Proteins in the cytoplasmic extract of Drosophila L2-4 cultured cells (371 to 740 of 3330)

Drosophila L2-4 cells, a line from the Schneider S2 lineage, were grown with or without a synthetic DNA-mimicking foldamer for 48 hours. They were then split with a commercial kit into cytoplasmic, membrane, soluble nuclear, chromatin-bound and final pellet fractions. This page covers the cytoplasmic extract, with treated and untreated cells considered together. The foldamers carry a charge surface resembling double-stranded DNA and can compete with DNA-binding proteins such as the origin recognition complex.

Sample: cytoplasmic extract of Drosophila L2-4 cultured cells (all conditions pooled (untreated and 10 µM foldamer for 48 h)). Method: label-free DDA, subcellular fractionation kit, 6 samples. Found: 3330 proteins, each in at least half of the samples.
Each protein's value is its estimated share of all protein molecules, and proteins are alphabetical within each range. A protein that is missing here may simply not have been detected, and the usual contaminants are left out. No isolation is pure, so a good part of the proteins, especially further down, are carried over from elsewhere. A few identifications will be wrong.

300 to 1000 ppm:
Aats-asp (Aspartate--tRNA ligase, cytoplasmic)
Aats-ile (Isoleucyl-tRNA synthetase)
Aats-tyr (Tyrosine--tRNA ligase)
anon-WO0172774.138 (GM09977p)
Aos1 (Activator of SUMO 1)
Ar3 (BcDNA.GH10614)
Arf4 (ADP ribosylation factor 4)
Arpc3A (Actin-related protein 2/3 complex subunit 3)
Atox1 (Antioxidant 1 copper chaperone, isoform A)
ATPCL (ATP-citrate synthase)
ATPsyngamma (ATP synthase subunit gamma, mitochondrial)
bel (ATP-dependent RNA helicase bel)
BEST:GH11240 (AICAR transformylase/inosine monophosphate cyclohydrolase)
CG8891 (Inosine triphosphate pyrophosphatase)
CkIIalpha (Casein kinase II subunit alpha)
CysRS (Cysteine--tRNA ligase, cytoplasmic)
Dhpr (Dihydropteridine reductase)
Dmel\CG13887 (Endoplasmic reticulum transmembrane protein)
Dmel\CG1902 (SD04017p)
Dmel\CG7519 (Uncharacterized protein, isoform B)
Echs1 (Enoyl-CoA hydratase, short chain 1, isoform A)
eIF-1A (Eukaryotic translation initiation factor 4C)
eIF2beta (Eukaryotic translation initiation factor 2 subunit 2)
eIF3d1 (Eukaryotic translation initiation factor 3 subunit D-1)
eIF3e (Eukaryotic translation initiation factor 3 subunit E)
eIF3f1 (Eukaryotic translation initiation factor 3 subunit F-1)
eIF3j (Eukaryotic translation initiation factor 3 subunit J)
Gfat2 (Glutamine--fructose-6-phosphate transaminase (isomerizing))
GstE7 (Glutathione S transferase E7)
Hat1 (Histone acetyltransferase type B catalytic subunit)
His1 (Histone H1)
Hrb87F (Heterogeneous nuclear ribonucleoprotein 87F)
ox (Cytochrome b-c1 complex subunit 9)
Past1 (EH domain containing protein)
Pcd (Pterin-4-alpha-carbinolamine dehydratase)
Pect (CTP:phosphoethanolamine cytidylyltransferase)
Pef (GH27120p)
Pfdn2 (Probable prefoldin subunit 2)
Phb1 (Prohibitin 1)
PpD3 (Protein-serine/threonine phosphatase)
Prosbeta6 (Proteasome subunit beta type-1)
Prx5 (Peroxiredoxin-5)
Prx6005 (1-Cys peroxiredoxin)
Psa (Puromycin-sensitive aminopeptidase)
r-l (Uridine 5'-monophosphate synthase)
Rab2 (Ras-related protein Rab-2)
Rho1 (Ras-like GTP-binding protein Rho1)
RnrL (Ribonucleoside-diphosphate reductase large subunit)
Sar1 (small monomeric GTPase)
sds22 (GH07711p)
Sec23 (Protein transport protein SEC23)
Sec24CD (LP05220p)
Sgt1 (CG9617 protein)
Srp14 (Signal recognition particle 14 kDa protein)
TBCB (Tubulin-folding cofactor B)
Tpi (Triosephosphate isomerase)
TSG101 (Tumor suppressor protein 101)
Tsp42Ee (Tetraspanin)
Uba2 (SUMO-activating enzyme subunit)
Uba5 (Ubiquitin-like modifier-activating enzyme 5)
Vha36-1 (V-type proton ATPase subunit D 1)
Vps29 (Vacuolar protein sorting-associated protein 29)
ZAP3 (ZAP3, isoform C)

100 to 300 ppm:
128up (Guanylate binding protein 128up)
Aats-lys (Lysine--tRNA ligase)
Aats-trp (Tryptophanyl-tRNA synthetase)
Acaa (HL08109p)
AcCoAS (Acetyl-coenzyme A synthetase)
Acon (Aconitate hydratase, mitochondrial)
Act42A (Actin-42A)
Actn (Alpha-actinin, sarcomeric)
Adi1 (Acireductone dioxygenase)
AdSL (Adenylosuccinate lyase)
alien (COP9 signalosome complex subunit 2)
ALiX (ALG-2 interacting protein X)
alph (Alphabet, isoform A)
alpha-Spec (Spectrin alpha chain)
alphaCOP (Coatomer subunit alpha)
anon-35F/36A (NIF3-like protein 1)
anon-EST:Posey113 (Uncharacterized protein, isoform B)
anon-WO0118547.327 (Uncharacterized protein, isoform A)
anon-WO0118547.398 (LD45254p)
anon-WO0153538.36 (Acetyl-CoA deacylase)
Aprt (Adenine phosphoribosyltransferase)
Apt1 (palmitoyl-protein hydrolase)
Arc2 (Activity-regulated cytoskeleton associated protein 2)
ArgRS (Probable arginine--tRNA ligase, cytoplasmic)
Arl2 (ADP-ribosylation factor-like protein 2)
Arp1 (Actin-related protein 1)
Arp2 (Actin-related protein 2)
Arpc1 (Actin-related protein 2/3 complex subunit)
Arpc2 (Actin-related protein 2/3 complex subunit 2)
Art8 (Arginine methyltransferase 8)
Arts (Artemis, isoform A)
Atpalpha (Sodium/potassium-transporting ATPase subunit alpha)
ATPsynB (ATP synthase subunit b, mitochondrial)
ATPsynF (Putative ATP synthase subunit f, mitochondrial)
bai (Transmembrane emp24 domain-containing protein bai)
Bap55 (Brahma associated protein 55kD)
BcDNA:RE33866 (ATP synthase F1 subunit epsilon)
BcDNA:RH42907 (MIP21654p)
BcDNA:RH61042 (FI09328p)
BEST:CK01296 (Signal sequence receptor subunit gamma)
BEST:LD29996 (GH21273p)
beta'COP (Coatomer subunit beta')
beta-PheRS (Phenylalanine--tRNA ligase beta subunit)
betaCOP (Coatomer subunit beta)
bsk (Stress-activated protein kinase JNK)
BVR (TA01656p1)
CanB2/CanB (Calcineurin subunit B type 2)
Cand1 (Cullin-associated NEDD8-dissociated protein 1)
Capr (Caprin homolog)
Cat (Catalase)
Cbs (Cystathionine beta-synthase)
Cdc37 (Hsp90 co-chaperone Cdc37)
Cdk1 (Cyclin-dependent kinase 1)
CG10038 (FAM172 family protein homolog CG10038)
CG10417 (Probable protein phosphatase CG10417)
CG10467-RA (Aldose 1-epimerase)
CG11334 (Methylthioribose-1-phosphate isomerase)
CG12321-RA (Proteasome assembly chaperone 2)
CG13926 (Protein OPI10 homolog)
CG1440-RC (Bleomycin hydrolase)
CG17202 (c-Myc-binding protein homolog)
CG17896 (Probable methylmalonate-semialdehyde/malonate-semialdehyde dehydrogenase [acylating], mitochondrial)
CG31063 (Uridine diphosphate glucose pyrophosphatase NUDT14)
CG3760 (Protein CDV3 homolog)
CG4646 (UPF0587 protein CG4646)
CG5364 (Dolichyl-diphosphooligosaccharide--protein glycosyltransferase subunit 1)
CG5721 (Armadillo repeat-containing protein 6 homolog)
CG6693 (J domain-containing protein CG6693)
CG6724 (Ribosome biogenesis protein WDR12 homolog)
CG8635 (Zinc finger CCCH domain-containing protein 15 homolog)
CIAPIN1 (Anamorsin homolog)
Cisd (CDGSH iron-sulfur domain protein)
CkIIbeta (Casein kinase II subunit beta)
clu (Protein clueless)
Cnx99A (Calnexin 99A, isoform A)
Cortactin (Cortactin, isoform A)
Cse1 (Exportin-2)
CSN5 (COP9 signalosome subunit 5, isoform B)
CtBP (C-terminal binding protein, isoform I)
ctp/Cdlc2 (Dynein light chain 1, cytoplasmic)
CtsL1 (Cathepsin L1)
Cypl (Peptidyl-prolyl cis-trans isomerase)
Cyt-b5 (Cytochrome b5)
DhpD (Guanine deaminase)
Dlc90F (Dynein light chain Tctex-type)
Dmel\CG10098 (LD30995p)
Dmel\CG10565 (DnaJ homolog subfamily C member 2)
Dmel\CG11444 (GM14292p)
Dmel\CG13901 (Protein DPCD)
Dmel\CG14434 (CG14434-PA)
Dmel\CG15019 (GEO12024p1)
Dmel\CG2004 (LD10016p)
Dmel\CG3609 (Trans-1,2-dihydrobenzene-1,2-diol dehydrogenase)
Dmel\CG4390 (S-formylglutathione hydrolase)
Dmel\CG4598 (Enoyl-CoA delta isomerase 1, mitochondrial)
Dmel\CG5290 (FI02004p)
Dmel\CG5515 (FI08802p)
Dmel\CG5958 (MIP26555p1)
Dmel\CG6028 (GH23390p)
Dmel\CG6180 (GH25425p)
Dmel\CG6983 (Adipose-secreted signaling protein)
Dmel\CG7054 (GH14779p)
Dmel\CG7789 (3'(2'),5'-bisphosphate nucleotidase 1)
Dmel\CG8003 (LD35289p)
Dmel\CG8507 (LD29322p)
Dmel\CG9344 (U6 snRNA-associated Sm-like protein LSm6)
Dmel\CG9752 (Queuosine salvage protein)
DnaJ-1 (DnaJ protein homolog 1)
Dph5 (Diphthine methyl ester synthase)
drk (Growth factor receptor-bound protein 2)
Eb1 (Microtubule-associated protein RP/EB family member 1)
eca (Transmembrane emp24 domain-containing protein eca)
EG:140G11.5 (Thioredoxin domain-containing protein 17)
EG:22E5.5 (Uncharacterized protein, isoform A)
eIF-4B (Eukaryotic initiation factor 4B)
eIF1 (Eukaryotic translation initiation factor eIF1)
eIF3b (Eukaryotic translation initiation factor 3 subunit B)
eIF3c (Eukaryotic translation initiation factor 3 subunit C)
eIF3g1 (Eukaryotic translation initiation factor 3 subunit G-1)
eIF3l (Eukaryotic translation initiation factor 3 subunit L)
eIF3m (Eukaryotic translation initiation factor 3 subunit M)
eIF4E1 (Eukaryotic translation initiation factor 4E1)
Elp6 (Elongator complex protein 6)
EndoGI (Endonuclease G inhibitor, isoform A)
Enoph (Enolase-phosphatase E1)
epsilonCOP (Coatomer subunit epsilon)
eRF1 (Eukaryotic peptide chain release factor subunit 1)
ERp44 (Endoplasmic reticulum protein 44, isoform C)
ETFB (Electron transfer flavoprotein subunit beta)
Fkbp14 (Peptidylprolyl isomerase)
flr (Actin-interacting protein 1)
Fmr1 (Fmr1, isoform G)
Fnta (Farnesyl transferase alpha, isoform A)
gammaCOP (Coatomer subunit gamma)
gammaSnap1 (Gamma-soluble NSF attachment protein)
Gar1 (H/ACA ribonucleoprotein complex subunit 1)
Gbeta13F (Guanine nucleotide-binding protein subunit beta-1)
Gclm (GCS light chain)
GCS2alpha (Glucosidase II subunit alpha)
GCS2beta (Glucosidase 2 subunit beta)
GH07925p (Short/branched chain specific acyl-CoA dehydrogenase, mitochondrial)
Gip (Putative hydroxypyruvate isomerase)
GlnRS (Probable glutamine--tRNA ligase)
glo (AT27789p)
GluProRS (Bifunctional glutamate/proline--tRNA ligase)
Glycogenin (Glycogenin, isoform B)
GMF (Glia maturation factor)
Gmppb (Mannose-1-phosphate guanylyltransferase catalytic subunit beta)
Got2 (Aspartate aminotransferase)
grsm (GH27579p)
GS (Glutamate synthase (NADH))
Gs1l (Probable pseudouridine-5'-phosphatase)
GstE13 (Glutathione S transferase E13, isoform A)
GstO2 (Glutathione S transferase O2, isoform B)
GstT1 (Glutathione S transferase T1)
Hmgs (3-hydroxy-3-methylglutaryl coenzyme A synthase)
HmgZ (High mobility group protein Z)
hoip (NHP2-like protein 1 homolog)
Hsp23 (Heat shock protein 23)
Hsp26 (Heat shock protein 26)
ics (Icarus, isoform A)
Idh3a (Probable isocitrate dehydrogenase [NAD] subunit alpha, mitochondrial)
Imp (IGF-II mRNA-binding protein, isoform K)
ImpL2 (Neural/ectodermal development factor IMP-L2)
Ipo9 (Importin-9)
Irp-1B (Citrate hydro-lyase)
janA (Sex-regulated protein janus-A)
Jwa (PRA1 family protein)
Kap-alpha3 (Importin subunit alpha)
Khc (Kinesin heavy chain)
l(1)G0255 (Fumarate hydratase)
l(1)G0320 (Signal sequence receptor subunit alpha)
l(2)09851 (Lethal (2) 09851, isoform A)
Ldh (L-lactate dehydrogenase)
LSm7 (U6 snRNA-associated Sm-like protein LSm7)
lwr (Dorsal interacting protein 4)
Map205 (205 kDa microtubule-associated protein)
MAPk-Ak2 (MAP kinase-activated protein kinase 2)
Marc (FI02892p)
Mcm2 (DNA replication licensing factor Mcm2)
Mdh2 (Malate dehydrogenase)
MetRS (Methionine--tRNA ligase, cytoplasmic)
mgr (Prefoldin subunit 3)
Mtap (S-methyl-5'-thioadenosine phosphorylase)
Mtpalpha (Enoyl-CoA hydratase)
mts (Serine/threonine-protein phosphatase PP2A)
mtSSB (Single-stranded DNA-binding protein, mitochondrial)
Naxd (ATP-dependent (S)-NAD(P)H-hydrate dehydratase)
nclb (Periodic tryptophan protein 1 homolog)
NHP2 (H/ACA ribonucleoprotein complex subunit 2)
Nmd3 (60S ribosomal export protein NMD3)
Non2 (LD45195p)
Non3 (Ribosome production factor 2 homolog)
Nop10 (H/ACA ribonucleoprotein complex subunit 3)
nop5 (Nucleolar protein 58)
Nop56 (Nucleolar protein 56)
Nopp140 (Nopp140, isoform E)
nrv1 (Sodium/potassium-transporting ATPase subunit beta-1)
Nsun2 (tRNA (cytosine(34)-C(5))-methyltransferase)
Nt5a (5'-nucleotidase domain-containing protein 1)
Nt5b (5' nucleotidase B, isoform E)
Ost48 (Dolichyl-diphosphooligosaccharide--protein glycosyltransferase 48 kDa subunit)
P32 (CG6459 protein)
p38b (Mitogen-activated protein kinase p38b)
p47 (NSFL1 cofactor p47)
Pabp2 (Polyadenylate-binding protein 2)
Pax (Paxillin)
pch2 (LD24646p)
Pfdn1 (GEO07746p1)
Pgi (Glucose-6-phosphate isomerase)
Phb2 (Prohibitin)
PhLP2 (Phosducin-like protein 2)
pic (DNA damage-binding protein 1)
Plap (Phospholipase A2 activator protein, isoform A)
Pmm45A (Phosphoglucomutase 2a)
pnut (Protein peanut)
Pp1-87B (Serine/threonine-protein phosphatase alpha-2 isoform)
Pp2B-14D (Serine/threonine-protein phosphatase 2B catalytic subunit 2)
prtp (Thioredoxin domain-containing protein 5 homolog)
Prx3 (Thioredoxin-dependent peroxide reductase, mitochondrial)
Prx4 (thioredoxin-dependent peroxiredoxin)
ps (RNA-binding protein Pasilla)
Psat (Phosphoserine aminotransferase)
PSMG1 (Proteasome assembly chaperone 1)
Rab18 (GH11193p)
Rab6 (Ras-related protein Rab6)
Rab7 (Ras-related protein Rab7)
Rac1 (Ras-related protein Rac1)
Rad23 (UV excision repair protein RAD23)
Rala (small monomeric GTPase)
RanBP3 (Ran binding protein 3, isoform B)
RanGAP (Ran GTPase-activating protein)
Ras85D (Ras-like protein 1)
Rbp1 (RNA-binding protein 1)
Rbp2 (Eukaryotic translation initiation factor 4H1, isoform C)
Ref1 (LD24793p)
rept (RuvB-like helicase 2)
Rheb (GTP-binding protein Rheb homolog)
rin (AT27578p)
rl (Mitogen-activated protein kinase ERK-A)
Rm62 (ATP-dependent RNA helicase p62)
robl (Dynein light chain roadblock)
Rop (Protein ROP)
Rpb8 (DNA-directed RNA polymerases I, II, and III subunit RPABC3)
Rpi (Ribose-5-phosphate isomerase)
RpL7-like (IP16805p)
RpLP0-like (Ribosome assembly factor mrt4)
Rpn13 (Proteasomal ubiquitin receptor ADRM1 homolog)
RpS21 (Small ribosomal subunit protein eS21)
RpS29 (Small ribosomal subunit protein uS14)
Rrp40 (Exosome complex component RRP40)
rump (FI21236p1)
Sat (SD26038p)
SC35 (LD32469p)
Sec31 (Secretory 31, isoform A)
Septin1 (Septin-1)
Septin2 (Septin-2)
SERCA (Calcium-transporting ATPase sarcoplasmic/endoplasmic reticulum type)
SF2 (Splicing factor, arginine/serine-rich 1)
Slbp (Histone RNA hairpin-binding protein)
SmB (Small nuclear ribonucleoprotein-associated protein B)
SmD1 (Probable small nuclear ribonucleoprotein Sm D1)
SmD2 (Probable small nuclear ribonucleoprotein Sm D2)
SmD3 (Small nuclear ribonucleoprotein Sm D3)
snf (U1 small nuclear ribonucleoprotein A)
SNRPG (Probable small nuclear ribonucleoprotein G)
Snx1 (FI18122p1)
Snx6 (Sorting nexin)
Sod2 (Superoxide dismutase [Mn], mitochondrial)
SpdS (Spermidine synthase, isoform A)
Sps1 (Inactive selenide, water dikinase-like protein)
Ssb-c31a (RNA polymerase II transcriptional coactivator)
SsRbeta (Translocon-associated protein subunit beta)
Ssu72 (Protein-serine/threonine phosphatase)
sw (Cytoplasmic dynein 1 intermediate chain)
Syb (Synaptobrevin)
Tep4 (Thioester-containing protein 4, isoform B)
tmod (FI18705p1)
TppII (Tripeptidyl-peptidase 2)
Trmt112 (Multifunctional methyltransferase subunit TRM112-like protein)
trsn (Component 3 of promoter of RISC)
Ts (Thymidylate synthase)
Tsp42Ed (Tetraspanin)
tsu (RNA-binding protein 8A)
twr (Signal peptidase complex catalytic subunit SEC11)
tzn (Tenzing norgay, isoform B)
Ubc10 (Ubiquitin-conjugating enzyme E2-18 kDa)
Ubqn (Ubiquilin-like protein)
UGP (UTP--glucose-1-phosphate uridylyltransferase)
und (Methionine aminopeptidase 2)
UQCR-C1 (Mitochondrial-processing peptidase subunit beta)
UQCR-C2 (AT02348p)
Urod (Uroporphyrinogen decarboxylase)
Usp5 (Ubiquitin carboxyl-terminal hydrolase)
Vha14-1 (V-type proton ATPase subunit F 1)
VhaSFD (V-type proton ATPase subunit H)
vib (MIP08680p)
vig (LD07162p)
vimar (GTPase-GDP dissociation stimulator vimar)
vnc (N-terminal amino-acid N(alpha)-acetyltransferase NatA)
Vps26 (Vacuolar protein sorting-associated protein 26)
Vps35 (Vacuolar protein sorting-associated protein 35)
Vps60 (Charged multivesicular body protein 5)
wal (Electron transfer flavoprotein subunit alpha)
Wbp2 (WW domain binding protein 2, isoform F)
Ykt6 (LD34211p)
yps (LD37574p)